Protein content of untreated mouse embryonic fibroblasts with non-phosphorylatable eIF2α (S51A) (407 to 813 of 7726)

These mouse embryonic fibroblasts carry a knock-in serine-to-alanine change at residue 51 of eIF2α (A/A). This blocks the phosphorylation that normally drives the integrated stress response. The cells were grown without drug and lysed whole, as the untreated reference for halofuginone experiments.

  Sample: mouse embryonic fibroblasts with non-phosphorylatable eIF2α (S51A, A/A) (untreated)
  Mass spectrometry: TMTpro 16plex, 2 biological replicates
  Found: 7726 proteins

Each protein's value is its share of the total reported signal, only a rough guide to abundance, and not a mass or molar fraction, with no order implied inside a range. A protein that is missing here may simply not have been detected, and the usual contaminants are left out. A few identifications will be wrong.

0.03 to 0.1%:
  Abcf1 [Q6P542]
  Abcf2 [Q99LE6]
  Acad9 [Q8JZN5]
  Acadvl [P50544]
  Acat1 [Q8QZT1]
  Acin1 [Q80TU6]
  Acot7 [Q91V12]
  Actg1 [Q9QZ83]
  Actl6a [Q9Z2N8]
  Adh5 [P28474]
  Adsl [P54822]
  Adss2 [P46664]
  Afg2a [Q3UMC0]
  Ahcyl1 [Q80SW1]
  Ahnak2 [Q3URZ6]
  Ahsa1 [Q8BK64]
  Aifm1 [Q9Z0X1]
  Ak2 [Q9WTP6]
  Akr1a1 [Q9JII6]
  Ankrd17 [Q99NH0]
  Anln [Q8K298]
  Anxa4 [P97429]
  Ap2m1 [P84091]
  Ap3d1 [O54774]
  Apex1 [P28352]
  Api5 [O35841]
  Aprt [P08030]
  Arhgdia [Q99PT1]
  Arhgef2 [Q60875]
  Arpc2 [Q9CVB6]
  Asns [Q61024]
  Asph [Q8BSY0]
  Atp5pd [Q9DCX2]
  Atp5pf [P97450]
  Atp6v1a [P50516]
  Atp6v1b2 [P62814]
  Atxn10 [P28658]
  Atxn2l [A0A0U1RPL0]
  Baz1b [Q9Z277]
  Bcap31 [Q61335]
  Btf3 [Q3UJR8]
  Bzw1 [Q9CQC6]
  Camk2d [Q6PHZ2]
  Capn1 [O35350]
  Capza2 [P47754]
  Casp3 [P70677]
  Cavin1 [O54724]
  Cbx3 [P23198]
  Cbx5 [Q61686]
  Ccar1 [Q8CH18]
  Cd2ap [Q9JLQ0]
  Cdc37 [Q61081]
  Cdc42 [P60766]
  Cdc5l [Q6A068]
  Cdk1 [P11440]
  Cdv3 [Q4VAA2]
  Cenpe [E9QKK1]
  Cep170 [Q6A065]
  Cherp [Q8CGZ0]
  Cip2a [Q8BWY9]
  Clic4 [Q9QYB1]
  Cluh [Q5SW19]
  Cnn2 [Q08093]
  Cops4 [O88544]
  Coro1c [Q9WUM4]
  Cox4i1 [P19783]
  Cpne3 [Q8BT60]
  Cs [Q9CZU6]
  Cspg4 [Q8VHY0]
  Csrp1 [P97315]
  Ctps1 [P70698]
  Cttn [Q60598]
  Cyb5r3 [Q9DCN2]
  Cyfip1 [Q7TMB8]
  Dbi [P31786]
  Dbn1 [Q9QXS6]
  Ddost [O54734]
  Ddx17 [Q501J6]
  Ddx18 [Q8K363]
  Ddx19a [Q61655]
  Ddx23 [D3Z0M9]
  Ddx27 [Q921N6]
  Ddx39a [Q8VDW0]
  Ddx39b [Q9Z1N5]
  Ddx42 [Q810A7]
  Dek [Q7TNV0]
  Diaph1 [O08808]
  Dis3 [Q9CSH3]
  Dlat [Q8BMF4]
  Dnaja1 [P63037]
  Dnaja2 [Q9QYJ0]
  Dnajc13 [G3X922]
  Dnm2 [P39054]
  Dock7 [Q8R1A4]
  Dpp3 [Q99KK7]
  Dpysl3 [Q62188]
  Dstn [Q9R0P5]
  Dync1li1 [Q8R1Q8]
  Eef1d [P57776]
  Ehd2 [Q8BH64]
  Eif2ak2 [Q03963]
  Eif2s1 [Q6ZWX6]
  Eif3e [P60229]
  Eif3i [Q9QZD9]
  Eif3m [Q99JX4]
  Eif4b [Q8BGD9]
  Eif5b [Q05D44]
  Elp1 [Q7TT37]
  Emc1 [Q8C7X2]
  env [A0A345IT93]
  Epha2 [Q03145]
  Esd [Q9R0P3]
  Esyt1 [Q3U7R1]
  Etfa [Q99LC5]
  Exosc10 [P56960]
  Ezr [P26040]
  Fat1 [F2Z4A3]
  Fbl [P35550]
  Fbln2 [P37889]
  Fdps [Q920E5]
  Fh [P97807]
  Filip1l [E0CYM1]
  Fkbp10 [Q61576]
  Flii [Q9JJ28]
  Ftsj3 [Q9DBE9]
  G3bp1 [P97855]
  Gbf1 [Q6DFZ1]
  Gdi1 [P50396]
  Gemin5 [B7ZN04]
  Gfm1 [Q8K0D5]
  Gfpt1 [P47856]
  Glrx3 [Q9CQM9]
  Gls [D3Z7P3]
  Gm49804 [A0A3B2W864]
  Gnai2 [P08752]
  Gnb1 [P62874]
  Gnl3 [Q8CI11]
  Got1 [P05201]
  Gpd2 [Q64521]
  Gsto1 [O09131]
  Gstp1/Gstp2 [P19157]
  Gtf2i [Q3UHU8]
  Gtpbp4 [Q99ME9]
  H2ac20/Hist2h2aa1 [Q64523]
  H2ax [P27661]
  Hars1 [Q61035]
  Hat1 [Q8BY71]
  Hcfc1 [Q61191]
  Hdgf [P51859]
  Hectd1 [Q69ZR2]
  Hk1 [P17710]
  Hk2 [O08528]
  Hmgb2 [Q3U566]
  Hmgcs1 [Q8JZK9]
  Hnrnpc [Q9Z204]
  Hnrnpul1 [Q8VDM6]
  Hnrnpul2 [Q00PI9]
  Idh3a [Q9D6R2]
  Igf2bp1 [O88477]
  Igf2r [Q07113]
  Ik [Q9Z1M8]
  Ilf2 [Q9CXY6]
  Ilf3 [Q9Z1X4]
  Ilk [O55222]
  Impa1 [O55023]
  Ipo4 [Q8VI75]
  Ipo9 [Q91YE6]
  Iqgap3 [F8VQ29]
  Isg15 [Q64339]
  Itgav [P43406]
  Kif11 [Q6P9P6]
  Kif23 [E9Q5G3]
  Kif4 [P33174]
  Klc1 [Q7TNF4]
  Kpna4 [O35343]
  Lamb1 [P02469]
  Lamc1 [F8VQJ3]
  Lonp1 [Q8CGK3]
  Lrrc59 [Q922Q8]
  Lrrfip1 [Q3UZ39]
  Lta4h [P24527]
  Ly75 [Q60767]
  Manf [Q9CXI5]
  Map1b [P14873]
  Map4 [P27546]
  Mapk1 [P63085]
  Mapre1 [Q61166]
  Mars1 [Q68FL6]
  Me1 [P06801]
  Mfge8 [P21956]
  Mki67 [E9PVX6]
  Mov10 [P23249]
  Mprip [Q5SWZ5]
  Mrto4 [Q9D0I8]
  Msh2 [P43247]
  Mtap [Q9CQ65]
  Mtrex [Q9CZU3]
  Mvp [Q9EQK5]
  Myef2 [Q8C854]
  Myo5a [D3YZ62]
  Naca [P70670]
  Nat10 [Q8K224]
  Ncam1 [P13595]
  Ncapg [E9PWG6]
  Nckap1 [P28660]
  Ndufs1 [Q91VD9]
  Ndufv1 [Q91YT0]
  Niban2 [Q8R1F1]
  Nomo1 [Q6GQT9]
  Nop56 [Q9D6Z1]
  Nop58 [Q6DFW4]
  Npepps [Q11011]
  Nploc4 [P60670]
  Npm1 [Q61937]
  Nrdc [Q8BHG1]
  Nsf [P46460]
  Nucb1 [Q02819]
  Nup133 [Q8R0G9]
  Nup155 [Q99P88]
  Nup160 [Q9Z0W3]
  Nup50 [Q9JIH2]
  Nup98 [Q6PFD9]
  Ogdh [Q60597]
  Ogt [Q8CGY8]
  Pabpc4 [Q6PHQ9]
  Pacsin2 [Q9WVE8]
  Pafah1b1 [P63005]
  Pak2 [Q8CIN4]
  Palld [K0BWC3]
  Pbrm1 [Q8BSQ9]
  Pcbp1 [P60335]
  Pcbp2 [Q61990]
  Pck2 [Q8BH04]
  Pdia6 [Q922R8]
  Pds5a [Q6A026]
  Phb1 [P67778]
  Pla2g4a [P47713]
  Plaa [P27612]
  Plod2 [Q9R0B9]
  Plxnb2 [B2RXS4]
  Polr1a [O35134]
  Polr2b [Q8CFI7]
  Ppfibp1 [Q8C8U0]
  Ppm1g [Q61074]
  Ppp2ca [P63330]
  Ppp2r2a [Q6P1F6]
  Prdx2 [Q61171]
  Prdx5 [P99029]
  Prdx6 [Q6GT24]
  Prpf19 [Q99KP6]
  Prpf3 [Q922U1]
  Prpf40a [Q9R1C7]
  Prpf6 [Q91YR7]
  Prrc2a [Q7TSC1]
  Psip1 [Q99JF8]
  Psma4 [Q9R1P0]
  Psma5 [Q9Z2U1]
  Psma7 [Q9Z2U0]
  Psmb7 [P70195]
  Psmc6 [P62334]
  Psmd13 [Q9WVJ2]
  Ptgs2 [Q05769]
  Ptma [P26350]
  Ptpn23 [Q6PB44]
  Puf60 [Q3UEB3]
  Pygb [Q8CI94]
  Qars1 [Q8BML9]
  Rab11b [P46638]
  Rad50 [P70388]
  Rai14 [A0A2I3BPY7]
  Raly [Q64012]
  Ranbp1 [P34022]
  Rap1gds1 [E9Q912]
  Raver1 [Q9CW46]
  Rbm25 [B2RY56]
  Rbm39 [Q8VH51]
  Rcc2 [Q8BK67]
  Rdx [P26043]
  Rif1 [J7I1C3]
  Rock2 [P70336]
  Rpa1 [Q8VEE4]
  Rpl11 [Q9CXW4]
  Rpl13 [P47963]
  Rpl18a [P62717]
  Rpl19 [P84099]
  Rpl21 [O09167]
  Rpl27 [P61358]
  Rpl30 [P62889]
  Rpl32 [P62911]
  Rpl38 [Q9JJI8]
  Rpl8 [P62918]
  Rpl9 [P51410]
  Rpn2 [Q9DBG6]
  Rps15a [P62245]
  Rps16 [P14131]
  Rps17 [P63276]
  Rps18 [P62270]
  Rps19 [Q9CZX8]
  Rps24 [P62849]
  Rps25 [P62852]
  Rps6 [P62754]
  Rps7 [P62082]
  Rrp12 [Q6P5B0]
  Rtn4 [Q99P72]
  Sae1 [Q9R1T2]
  Samhd1 [Q60710]
  Sart1 [Q9Z315]
  Sart3 [Q9JLI8]
  Scfd1 [Q8BRF7]
  Sdha [Q8K2B3]
  Sec23b [Q9D662]
  Sec63 [Q8VHE0]
  Septin11 [Q8C1B7]
  Septin2 [P42208]
  Septin7 [O55131]
  Set [Q9EQU5]
  Sf3a3 [Q9D554]
  Sh3gl1 [Q62419]
  Skic8 [Q9ERF3]
  Skp1 [Q9WTX5]
  Slc25a13 [Q9QXX4]
  Slc3a2 [P10852]
  Slfn9 [B1ARD6]
  Slk [O54988]
  Smarca4 [Q3TKT4]
  Smarcc1 [P97496]
  Snrpd2 [P62317]
  Snw1 [Q9CSN1]
  Snx9 [Q91VH2]
  Son [Q9QX47]
  Srp54 [P14576]
  Srp68 [Q8BMA6]
  Srp72 [F8VQC1]
  Srrm2 [Q8BTI8]
  Srrt [Q99MR6]
  Ssrp1 [Q08943]
  St13 [Q99L47]
  Stat1 [P42225]
  Sugt1 [Q9CX34]
  Supt5h [O55201]
  Supt6h [Q62383]
  Tagln [P37804]
  Taldo1 [Q93092]
  Tardbp [Q921F2]
  Tcea1 [P10711]
  Tcerg1 [Q8CGF7]
  Tes [P47226]
  Thbs1 [P35441]
  Tmod3 [Q9JHJ0]
  Tmpo [Q61033]
  Tmsb10 [Q6ZWY8]
  Tomm70 [Q9CZW5]
  Top1 [Q04750]
  Top2b [Q64511]
  Tpm2 [A2AIM4]
  Tpx2 [A2APB8]
  Trap1 [Q9CQN1]
  Trip12 [G5E870]
  Ttll12 [Q3UDE2]
  Tubb5 [P99024]
  Tubb6 [Q922F4]
  Txlna [Q6PAM1]
  Txnl1 [Q8CDN6]
  Txnrd1 [Q9JMH6]
  U2af2 [P26369]
  U2surp [Q6NV83]
  Uba2 [Q9Z1F9]
  Uba6 [Q8C7R4]
  Ubap2l [Q80X50]
  Ube3a [Q5DTH1]
  Ubr5 [Q80TP3]
  Ubtf [P25976]
  Umps [P13439]
  Uso1 [Q9Z1Z0]
  Usp14 [Q9JMA1]
  Usp15 [Q8R5H1]
  Usp47 [Q8BY87]
  Usp5 [P56399]
  Usp7 [Q6A4J8]
  Utp14a [Q640M1]
  Vapa [Q9WV55]
  Vat1 [Q62465]
  Vdac2 [Q60930]
  Vps35 [Q9EQH3]
  Xpnpep1 [Q6P1B1]
  Xrn2 [Q9DBR1]
  Ywhag [P61982]
  Ywhah [P68510]

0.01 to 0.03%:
  Ap3b1 [Q9Z1T1]
  Arpc1b [Q9WV32]
  Colgalt1 [Q8K297]
  Hsd17b12 [O70503]
  Itga5 [P11688]
  Lrrc40 [Q9CRC8]
  Mta2 [Q9R190]
  Ncbp1 [Q3UYV9]
  Nup107 [Q8BH74]
  Nup214 [Q80U93]
  Oxct1 [Q9D0K2]
  Pdxdc1 [Q99K01]
  Ptpn11 [P35235]
  Pum3 [Q8BKS9]
  Rrm2 [P11157]
  Tjp2 [Q9Z0U1]
  Tnks1bp1 [P58871]
  U2af1 [Q9D883]
  Wars1 [P32921]